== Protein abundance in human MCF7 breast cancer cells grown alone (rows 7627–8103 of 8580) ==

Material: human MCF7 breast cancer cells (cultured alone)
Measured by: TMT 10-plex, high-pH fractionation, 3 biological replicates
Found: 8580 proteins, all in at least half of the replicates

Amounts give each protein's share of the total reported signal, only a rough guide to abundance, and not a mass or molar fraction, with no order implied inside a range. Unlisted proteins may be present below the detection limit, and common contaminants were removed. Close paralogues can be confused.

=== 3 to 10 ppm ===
ABCB9
ABCC11
ABCD4
ABHD13
ABLIM1
ABLIM3
ACTR3B
ADAT3
AGAP1
AKIRIN2
ALKBH2
ALKBH3
ALS2
AMMECR1L
ANAPC10
ANGEL2
ANKRD13A
ANKRD13C
ANKRD44
ANKRD54
AP3S2
APEX2
ARG2
ARHGEF35
ARHGEF40
ARL13B
ARV1
ASB7
ATF6B
ATP10A
ATP6V0A4
ATP9B
ATRAID
BACE1
BBLN
BICD1
BMAL1
BMPR1A
BOK
BOLA1
C16orf72
C17orf85
CADM4
CAMKK1
CARMIL2
CASP9
CCDC120
CCDC14
CCDC92
CCN5
CCSER2
CCT6B
CD14
CDAN1
CDC42EP1
CDH4
CDK10
CDKN2C
CENPL
CEP164
CEP192
CEP57
CEP63
CERS5
CKS2
CLK4
CMTM4
CNK3/IPCEF1
COL4A5
COL5A1
COL9A2
COMMD3
COQ10B
COX16
CPNE8
CRB3
CREM
CRLF1
CSAD
CSNK1G2
CTDSP2
CXADR
DACH1
DBF4
DESI2
DHRS3
DLG4
DNAH17
DNASE1L1
DOK7
DPF3
DSE
DTX2
DUSP4
DUSP9
E4F1
EEPD1
EFEMP1
EFNB1
EFNB2
EIF4EBP1
EIF4EBP2
ELK1
ELOVL1
ENC1
ENTR1
EPDR1
EPHA7
ERICH1
ETNK2
EZH1
F10
FAAP20
FAM118A
FAM193A
FAM204A
FAM210B
FAM50B
FANCE
FANCF
FBXL15
FBXL4
FBXO34
FBXO44
FGFR3
FMNL3
FOXO6
FRMD5
FRS2
GAS2L1
GATM
GGNBP2
GID4
GJA1
GLCCI1
GNAI1
GNB3
GOLT1B
GPC6
GPR180
GPX1
GSTT2
GTF2H2C
GTF2H5
H1-6
H2AJ
HAGHL
HERC6
HEXD
HEXIM2
HGSNAT
HINFP
HIVEP1
HLA-DRB1
HRH1
HYKK
IFFO2
IFI44
IFT70A
IGFBP4
IKZF5
IL10RB
IL6ST
IMUP
INAVA
ING4
ING5
INHA
IRF7
IRX5
ITFG2
ITGB3BP
ITGB6
J3KTA2 LYR motif-containing protein 9
JOSD2
JUN
KANK1
KBTBD6
KCTD14
KIF18A
KLF3
KLF5
KLHL7
KMO
KMT5A
KMT5C
KSR1
L3MBTL3
LAGE3
LAMTOR4
LIN52
LIN7B
LRP6
LRRC14
LRRC8B
LTBP1
LYSET
LYSMD3
LZTR1
MAGEA6
MAGEF1
MAP3K5
MAP6D1
MAPK7
MARCHF7
MARK4
MCM8
MCOLN1
MCRIP2
MDM2
MED11
MED12L
MED31
MET
METTL6
MEX3C
MFAP3
MFSD6
MFSD8
MINDY1
MLLT11
MLX
MNX1
MPP2
MRM2
MRPL33
MSANTD2
MST1R
MTRFR
MTSS1
MYH11
NAAA
NAGPA
NARF
NAV2
NDFIP2
NDRG2
NDUFB2
NEK1
NEXN
NFE2L1
NFKBIE
NICOL1
NMES1
NPRL2
NTAQ1
ODC1
OSBPL7
P3H4
PALB2
PAM
PANX1
PCDH7
PCDHA11
PCP4
PDE4D
PET117
PFKFB4
PGAP1
PHETA1
PHLPP2
PHTF1
PHTF2
PKIB
PLCXD3
PLEKHB2
PLEKHG2
PLEKHG4
PLK2
PLPP1
PLXNA2
POC1A
POLQ
POP5
POTEI
PPDPF
PPP1R3E
PPP2R5B
PPT2
PPTC7
PRADC1
PRAG1
PRKAB2
PRKCE
PRKCH
PRKD3
PROCR
PRODH
PSMB9
PUSL1
PXMP2
RAB3B
RAB40C
RANBP17
RASSF7
RBKS
RBM18
RBM41
RBM4B
REEP1
RERG
RETREG1
REXO5
RFFL
RFWD3
RGPD1
RHBDD3
RHPN1
RNF130
RNF146
RNF187
RNF41
RSAD1
RTN4RL1
RTTN
RUBCN
RUNX1
RUNX2
RUSC1
SAMD12
SATB2
SBF2
SBNO2
SDK1
SEC14L2
SEC61A2
SELENOM
SEMA3B
SEMA4D
SENP5
SEPSECS
SEPTIN6
SGCG
SGTB
SH3BP5L
SHARPIN
SIK2
SIMC1
SKA2
SLC19A2
SLC25A17
SLC25A21
SLC25A26
SLC25A28
SLC27A1
SLC2A8
SLC31A1
SLC38A9
SLC46A1
SLF1
SLF2
SMAD3
SMAGP
SNAPC2
SORBS3
SPHK2
SPIN2A
SPIN4
SPOP
SPPL3
SPRED1
SPRING1
SPTB
ST6GAL1
STAMBPL1
STIL
STK35
STK36
STOML1
SUFU
SUV39H1
SYDE1
SYNGR3
TANGO2
TBC1D16
TBC1D25
TBC1D31
TBKBP1
TCAIM
TCHP
TDRD1
TECPR1
TEDC1
TEP1
TESC
TESK2
TFCP2
TGIF1
TK2
TLCD1
TMEM135
TMEM175
TMEM231
TMEM242
TMEM38A
TMOD1
TNC
TOMM40L
TOR4A
TPST2
TRAF5
TRAPPC2
TRDMT1
TREX1
TRIM13
TRIM14
TRIM47
TRMT13
TSPAN31
TSPYL4
TSR2
TSTD2
TTBK2
TTC28
TTC33
UBASH3B
UBE2F
UBE2W
UBE3D
ULBP3
UPF3A
UQCC3
USP37
USP38
UST
VDR
VSIG10
VWA1
WDR25
WDR62
WEE1
WHR1
WLS
XBP1
YBEY
YIPF2
YY1AP1
ZBED5
ZBTB17
ZBTB41
ZC3H10
ZFYVE27
ZNF101
ZNF124
ZNF236
ZNF267
ZNF268
ZNF273
ZNF317
ZNF335
ZNF354A
ZNF362
ZNF410
ZNF414
ZNF430
ZNF445
ZNF460
ZNF467
ZNF483
ZNF493
ZNF503
ZNF525
ZNF580
ZNF581
ZNF611
ZNF616
ZNF628
ZNF654
ZNF670
ZNF706
ZNF710
ZNF749
ZNF777
ZNF8
ZNF85
ZSCAN29
ZZZ3